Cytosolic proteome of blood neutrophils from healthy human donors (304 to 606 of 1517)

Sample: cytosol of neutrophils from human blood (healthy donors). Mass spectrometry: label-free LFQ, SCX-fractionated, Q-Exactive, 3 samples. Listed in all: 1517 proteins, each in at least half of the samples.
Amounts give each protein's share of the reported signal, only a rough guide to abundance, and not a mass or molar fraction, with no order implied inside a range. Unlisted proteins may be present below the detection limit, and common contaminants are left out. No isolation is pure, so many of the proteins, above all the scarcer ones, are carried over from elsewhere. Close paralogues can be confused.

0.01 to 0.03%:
- AARS1; annotated in: cytoplasm and nucleus
- ACAP2; annotated in: cell membrane and endosome membrane
- ACTR1A; annotated in: cytoplasm and cytoskeleton
- ADD1; annotated in: cytoplasm and cytoskeleton
- ADH5; annotated in: cytoplasm
- ADK; annotated in: nucleus and cytoplasm
- ADSL
- AGL; annotated in: cytoplasm
- AIF1; annotated in: cytoplasm and cytoskeleton
- AK2; annotated in: mitochondrion
- AKR7A2; annotated in: mitochondrion and Golgi
- ALDH1A1; annotated in: cytoplasm and cytosol
- ALDH9A1; annotated in: cytoplasm and cytosol
- ALOX15; annotated in: cytoplasm and cytosol
- ANXA2/ANXA2P2; annotated in: secreted and extracellular space
- AP1B1; annotated in: Golgi and cytoplasmic vesicle
- APAF1; annotated in: cytoplasm
- APOA1; annotated in: secreted
- APOBR; annotated in: cell membrane
- APPL1; annotated in: early endosome membrane and nucleus
- ARHGAP4; annotated in: cytoplasm
- ARHGEF1; annotated in: cytoplasm and membrane
- ARRB2; annotated in: cytoplasm and nucleus
- ASAP1; annotated in: cytoplasm and membrane
- ASL
- ATG7; annotated in: cytoplasm and preautophagosomal structure
- ATIC; annotated in: cytoplasm and cytosol
- ATP6V1C1; annotated in: cytoplasmic vesicle and secretory vesicle
- BID; annotated in: cytoplasm and mitochondrion
- BLVRA; annotated in: cytoplasm and cytosol
- CAMP; annotated in: secreted and vesicle
- CAPNS1; annotated in: cytoplasm and cell membrane
- CAPZA2
- CASP1; annotated in: cytoplasm and cell membrane
- CASP3; annotated in: cytoplasm
- CCDC88B; annotated in: membrane and cytoplasm
- CCT3; annotated in: cytoplasm
- CCT4; annotated in: cytoplasm and melanosome
- CCT5; annotated in: cytoplasm and cytoskeleton
- CCT7; annotated in: cytoplasm
- CDC37; annotated in: cytoplasm
- CDV3; annotated in: cytoplasm
- CHIT1; annotated in: secreted and lysosome
- CHMP4B; annotated in: cytoplasm and cytosol
- CNDP2; annotated in: cytoplasm
- COPA; annotated in: cytoplasm and Golgi
- COPB1; annotated in: cytoplasm and Golgi
- COPB2; annotated in: cytoplasm and cytosol
- CORO1C; annotated in: cell membrane and cell projection
- CRLF3; annotated in: cytoplasm
- CSK; annotated in: cytoplasm and cell membrane
- DARS1; annotated in: cytoplasm and cytosol
- DCTN1; annotated in: cytoplasm and cytoskeleton
- DCTN2; annotated in: cytoplasm and cytoskeleton
- DDB1; annotated in: cytoplasm and nucleus
- DDX17; annotated in: nucleus and nucleolus
- DEF6; annotated in: cytoplasm and cell membrane
- DEK; annotated in: nucleus
- DHX9; annotated in: nucleus and nucleoplasm
- DIAPH1; annotated in: cell membrane and cell projection
- DNM2; annotated in: cytoplasm and cytoskeleton
- DOCK2; annotated in: endomembrane system and cytoplasm
- DPYSL2; annotated in: cytoplasm and cytosol
- EEF1B2
- ELMO1; annotated in: cytoplasm and cell membrane
- ELOB; annotated in: nucleus
- ERP29; annotated in: endoplasmic reticulum and melanosome
- ESD; annotated in: cytoplasm and cytoplasmic vesicle
- F13A1; annotated in: cytoplasm and secreted
- FABP5; annotated in: cytoplasm and nucleus
- FAH
- FAM107B
- FBP1
- FDPS; annotated in: cytoplasm
- FEN1; annotated in: nucleus and nucleolus
- FMNL1; annotated in: cytoplasm and cell membrane
- FNBP1; annotated in: cytoplasm and cytoskeleton
- FUBP1; annotated in: nucleus
- FUS; annotated in: nucleus
- FYB1; annotated in: cytoplasm and nucleus
- GARS1; annotated in: cytoplasm and cell projection
- GBP1; annotated in: cytoplasmic vesicle membrane and Golgi
- GDI1; annotated in: cytoplasm and Golgi
- GFUS
- GGCT
- GNPDA1; annotated in: cytoplasm
- GSS
- HARS1; annotated in: cytoplasm
- HEBP2; annotated in: cytoplasm and mitochondrion
- HINT1; annotated in: cytoplasm and nucleus
- HK1; annotated in: mitochondrion and cytoplasm
- HNRNPA0; annotated in: nucleus
- HNRNPA3; annotated in: nucleus
- HNRNPAB; annotated in: nucleus and cytoplasm
- HP; annotated in: secreted
- IFI35; annotated in: cytoplasm and nucleus
- IL16; annotated in: secreted and cytoplasm
- ILF2; annotated in: nucleus and nucleolus
- ILF3; annotated in: nucleus and nucleolus
- ILK; annotated in: cell junction and focal adhesion
- IMPA1; annotated in: cytoplasm
- IMPDH2; annotated in: cytoplasm and nucleus
- INPP5D; annotated in: cytoplasm and cell membrane
- IST1; annotated in: cytoplasmic vesicle and cytoplasm
- KCNAB2; annotated in: cytoplasm and membrane
- KCTD12; annotated in: presynaptic cell membrane and postsynaptic cell membrane
- KIF5B; annotated in: cytoplasm and cytoskeleton
- LGALS3; annotated in: cytoplasm and nucleus
- LYPLA1; annotated in: cytoplasm and cell membrane
- MAP2K1; annotated in: cytoplasm and cytoskeleton
- MAP2K2; annotated in: cytoplasm and membrane
- MAP2K3
- MAPK14; annotated in: cytoplasm and nucleus
- MAPKAPK3; annotated in: nucleus and cytoplasm
- MARCKS; annotated in: cell membrane and cytoplasm
- MICAL1; annotated in: cytoplasm and cytoskeleton
- MMP8; annotated in: cytoplasmic granule and secreted
- MSRA; annotated in: mitochondrion and cytoplasm
- MYO18A; annotated in: Golgi and cytoplasm
- NADK
- NAPA; annotated in: cell membrane
- NBEAL2; annotated in: endoplasmic reticulum
- NCKAP1L; annotated in: cell membrane and cytoplasm
- NEDD8; annotated in: nucleus
- NIBAN1; annotated in: cytoplasm and membrane
- NIF3L1; annotated in: cytoplasm and nucleus
- NLRC4; annotated in: cytoplasm and cytosol
- NME1; annotated in: cytoplasm and nucleus
- NMI; annotated in: cytoplasm and nucleus
- NSF; annotated in: cytoplasm
- NT5C2; annotated in: cytoplasm and cytosol
- OTUB1; annotated in: cytoplasm
- PAFAH1B1; annotated in: cytoplasm and cytoskeleton
- PAICS
- PAK1; annotated in: cytoplasm and cell junction
- PAK2; annotated in: cytoplasm and nucleus
- PDCD10; annotated in: cytoplasm and Golgi
- PFKL; annotated in: cytoplasm
- PIP4K2A; annotated in: cell membrane and nucleus
- PLEC; annotated in: cytoplasm and cytoskeleton
- PLEK
- PPA1; annotated in: cytoplasm
- PPBP; annotated in: secreted
- PPP1CA; annotated in: cytoplasm and nucleus
- PPP1R12A; annotated in: cytoplasm and cytoskeleton
- PPP1R7; annotated in: nucleus
- PPP2R5A; annotated in: cytoplasm and nucleus
- PPP3R1; annotated in: cytoplasm and cytosol
- PRKAR1A; annotated in: cell membrane
- PRKCB; annotated in: cytoplasm and nucleus
- PRKCD; annotated in: cytoplasm and perinuclear region
- PRKCSH; annotated in: endoplasmic reticulum
- PRKDC; annotated in: nucleus and nucleolus
- PSMA2; annotated in: cytoplasm and nucleus
- PSMA6; annotated in: cytoplasm and nucleus
- PSMB2; annotated in: cytoplasm and nucleus
- PSMB3; annotated in: cytoplasm and nucleus
- PSMB4; annotated in: cytoplasm and nucleus
- PSMB6; annotated in: cytoplasm and nucleus
- PSMB8; annotated in: cytoplasm and nucleus
- PSMB9; annotated in: cytoplasm and nucleus
- PSMC3; annotated in: cytoplasm and nucleus
- PSMD13
- PSMD2
- PTGES3; annotated in: cytoplasm
- PTMA; annotated in: nucleus
- PTPA; annotated in: cytoplasm and nucleus
- Q53FE8 NSFL1 cofactor p47
- RAB1A; annotated in: Golgi and endoplasmic reticulum
- RAB5C; annotated in: cell membrane and early endosome membrane
- RANBP1
- RAP1B; annotated in: cell membrane and cytoplasm
- RBMX; annotated in: nucleus
- RCSD1
- RPS6KA3; annotated in: nucleus and cytoplasm
- RSU1
- SARNP; annotated in: nucleus
- SELENBP1; annotated in: nucleus and cytoplasm
- SEPTIN7; annotated in: cytoplasm and chromosome
- SEPTIN9; annotated in: cytoplasm and cytoskeleton
- SERPINB6; annotated in: cytoplasm
- SFPQ; annotated in: nucleus and cytoplasm
- SH3KBP1; annotated in: cytoplasm and cytoskeleton
- SKAP2; annotated in: cytoplasm
- SMC1A; annotated in: nucleus and chromosome
- SND1; annotated in: cytoplasm and nucleus
- SNX2; annotated in: early endosome membrane and cell projection
- SNX27; annotated in: early endosome membrane and cytoplasm
- SNX3; annotated in: early endosome and cytoplasmic vesicle
- SRI; annotated in: cytoplasm and sarcoplasmic reticulum membrane
- SSB; annotated in: nucleus
- ST13/ST13P5; annotated in: cytoplasm
- STAT1; annotated in: cytoplasm and nucleus
- STAT5B; annotated in: cytoplasm and nucleus
- STK26; annotated in: cytoplasm and Golgi
- SUB1; annotated in: nucleus
- SUMO2/SUMO4; annotated in: nucleus and pml body
- SYK; annotated in: cell membrane and cytoplasm
- SYNCRIP; annotated in: cytoplasm and microsome
- SYNE1; annotated in: nucleus and cytoplasm
- TARS1; annotated in: cytoplasm
- TCP1; annotated in: cytoplasm and cytosol
- TKFC
- TPD52L2
- TPM1; annotated in: cytoplasm and cytoskeleton
- TPT1; annotated in: cytoplasm
- TTLL12; annotated in: cytoplasm and midbody
- TXNDC17; annotated in: cytoplasm
- TXNL1; annotated in: cytoplasm and nucleus
- UBE2L3; annotated in: nucleus and cytoplasm
- UCHL3; annotated in: cytoplasm
- UNC13D; annotated in: cytoplasm and membrane
- USP14; annotated in: cytoplasm and cell membrane
- USP15; annotated in: cytoplasm and nucleus
- VPS26A; annotated in: cytoplasm and endosome membrane
- VPS29; annotated in: cytoplasm and membrane
- VPS4B; annotated in: late endosome membrane
- WIPF1; annotated in: cytoplasmic vesicle and cytoplasm
- XPO1; annotated in: cytoplasm and nucleus
- XRCC5; annotated in: nucleus and nucleolus
- YARS1; annotated in: cytoplasm and nucleus

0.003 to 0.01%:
- ABHD14B; annotated in: cytoplasm and nucleus
- ABI1; annotated in: cytoplasm and nucleus
- ACP1; annotated in: cytoplasm
- ALAD; annotated in: cytoplasm and cytosol
- ANP32B; annotated in: nucleus and cytoplasm
- AP1M1; annotated in: Golgi and cytoplasmic vesicle
- AP2A1; annotated in: cell membrane and membrane
- ARCN1; annotated in: cytoplasm and Golgi
- ARF4; annotated in: Golgi and membrane
- ARF5; annotated in: Golgi and cytoplasm
- ARHGAP45; annotated in: cytoplasm and cell projection
- ARHGAP9
- ATG3; annotated in: cytoplasm
- ATP6V1E1; annotated in: apical cell membrane and cytoplasmic vesicle
- BROX; annotated in: nucleus
- CARS1; annotated in: cytoplasm
- CHMP1B; annotated in: cytoplasm and cytosol
- CMPK1; annotated in: nucleus and cytoplasm
- CRKL
- DBI; annotated in: endoplasmic reticulum and Golgi
- DNAJC13; annotated in: early endosome and early endosome membrane
- EIF2S1; annotated in: cytoplasm and stress granule
- EIF2S2; annotated in: cytoplasm and cytosol
- EIF4A2
- EIF4A3; annotated in: nucleus and cytoplasm
- EML2; annotated in: cytoplasm and cytoskeleton
- EML4; annotated in: cytoplasm and cytoskeleton
- FGA; annotated in: secreted
- FGR; annotated in: cell membrane and cell projection
- GOT1; annotated in: cytoplasm
- GRK2; annotated in: cytoplasm and cell membrane
- H2AZ2/H2AZ1; annotated in: nucleus and chromosome
- HEBP1; annotated in: cytoplasm
- HNRNPUL2; annotated in: nucleus
- IFIT1; annotated in: cytoplasm
- KARS1; annotated in: cytoplasm and cytosol
- LAP3; annotated in: cytoplasm
- LGALS1; annotated in: secreted and extracellular space
- LSM2; annotated in: nucleus
- LSM8; annotated in: nucleus
- MTAP; annotated in: cytoplasm and nucleus
- NACA; annotated in: cytoplasm and nucleus
- NADSYN1
- NIT2; annotated in: cytoplasm
- NUTF2; annotated in: cytoplasm and cytosol
- OXSR1; annotated in: cytoplasm
- PFKFB2
- PLEKHO2
- PLPBP
- PPM1A; annotated in: nucleus and cytoplasm
- PPM1B; annotated in: cytoplasm and cytosol
- PPM1F
- PPP2R2A
- PPP3CA; annotated in: cytoplasm and cell membrane
- PREP; annotated in: cytoplasm
- PREX1; annotated in: cytoplasm and cytosol
- PRKACA; annotated in: cytoplasm and cell membrane
- PRKAR2A; annotated in: cytoplasm and cell membrane
- PRPS1
- PSMC2; annotated in: cytoplasm
- PSMD3
- PTBP1; annotated in: nucleus
- RAB6A; annotated in: Golgi and cytoplasmic vesicle
- RAD23A; annotated in: nucleus
- RPA1; annotated in: nucleus and pml body
- RPS6KA1; annotated in: nucleus and cytoplasm
- SARS1; annotated in: cytoplasm and nucleus
- SMC3; annotated in: nucleus and chromosome
- SRP14; annotated in: cytoplasm
- STAT3; annotated in: cytoplasm and nucleus
- TBCB; annotated in: cytoplasm and cytoskeleton
- TES; annotated in: cytoplasm and cell junction
- TIPRL; annotated in: cytoplasm
- TNFAIP8; annotated in: cytoplasm
- TNPO1; annotated in: cytoplasm and nucleus
- TSNAX; annotated in: cytoplasm and perinuclear region
- USO1; annotated in: cytoplasm and cytosol
- USP47; annotated in: cytoplasm
- USP5; annotated in: cytoplasm and stress granule
- VAV1
- WASF2; annotated in: cytoplasm and cytoskeleton
- XPNPEP1; annotated in: cytoplasm and cytosol